# Cer 18:0;O3/25:0

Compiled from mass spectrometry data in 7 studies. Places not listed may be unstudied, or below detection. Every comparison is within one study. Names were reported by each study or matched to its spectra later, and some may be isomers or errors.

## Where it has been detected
* skeletal muscle (Danio rerio) | 1 study
* bone (Homo sapiens) | 1 study
* intestinal lumen (Homo sapiens) | 1 study
* stool (Homo sapiens) | 1 study
* MIA PaCa-2 cells (Homo sapiens) | 1 study
* adrenal gland (Mus musculus) | 1 study
* feces (Mus musculus) | 1 study
* kidney (Mus musculus) | 1 study
* small intestine (Mus musculus) | 1 study
* epididymal adipose tissue (Mus musculus) | 1 study
* liver (Mus musculus) | 1 study